## Os04g0390800 (Os04g0390800 protein) in Oryza sativa

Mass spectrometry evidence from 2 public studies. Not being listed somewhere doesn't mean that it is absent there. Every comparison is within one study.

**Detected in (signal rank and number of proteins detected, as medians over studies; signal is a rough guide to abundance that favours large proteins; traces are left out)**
* seed; #1600 of 6000 (1 study)

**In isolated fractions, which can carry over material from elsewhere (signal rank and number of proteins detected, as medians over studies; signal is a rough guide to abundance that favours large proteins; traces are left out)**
* mature grain, starch granules; #250 of 1200 (1 study)

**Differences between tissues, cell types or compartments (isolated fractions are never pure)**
* Oryza sativa; seed vs leaf: 87× higher (n=3)